Title: Organic acids and other anions in mouse serum 24 hours after cecal ligation and puncture (negative-ion LC-MS)

Cecal ligation and puncture (CLP) is a widely used mouse model of abdominal sepsis in which a ligated, punctured cecum leaks gut contents into the peritoneum. These mice also received saline, one imipenem/cilastatin dose and water by gavage at 6 and 18 hours; serum collected at 24 hours was analysed by untargeted negative-mode LC-MS.

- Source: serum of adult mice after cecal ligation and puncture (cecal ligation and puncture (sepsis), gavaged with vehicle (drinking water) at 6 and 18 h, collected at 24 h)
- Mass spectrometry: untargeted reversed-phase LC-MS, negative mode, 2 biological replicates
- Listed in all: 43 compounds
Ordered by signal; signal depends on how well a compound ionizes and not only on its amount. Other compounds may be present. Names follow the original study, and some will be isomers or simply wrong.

rank	name
1	Lactic acid
2	Arginine
3	4-Phenolsulfonic acid
4	Indoxyl sulfate
5	Uric acid
6	Succinic acid
7	N-Glycolylneuraminic acid
8	Glutamine
9	Uridine
10	Hexose
11	Isocitric acid
12	Ascorbic acid 2-sulfate
13	Pyruvic acid
14	Galactonic acid
15	Thymidine
16	Glucuronic acid
17	Phenylalanine
18	Uracil
19	cis-Aconitic acid
20	2-Hydroxyisocaproic acid
21	Hexanoylglycine
22	Itaconic acid
23	Xanthine
24	Malic acid
25	Citric acid
26	Ornithine
27	3-Methyl-2-oxovaleric acid or 4-Methyl-2-oxovaleric acid
28	Glutaric acid
29	Deoxyuridine
30	Cholic acid
31	Threonic acid
32	Methyl acetoacetate
33	2-(Hydroxymethyl)butanoic acid
34	Glutathione disulfide
35	Glycolic acid
36	Xylose
37	Glutathione
38	2-Oxoglutaric acid
39	beta-Muricholic acid
40	Fumaric acid
41	Tauromuricholic acid
42	Taurocholic acid
43	UMP

Lactic acid is the largest peak, followed by arginine, 4-phenolsulfonic acid and the microbial co-metabolite indoxyl sulfate. N-glycolylneuraminic acid, a sialic acid form that mice, unlike humans, synthesize, ranks among the top compounds, and itaconic acid, a metabolite made by activated macrophages, is detected.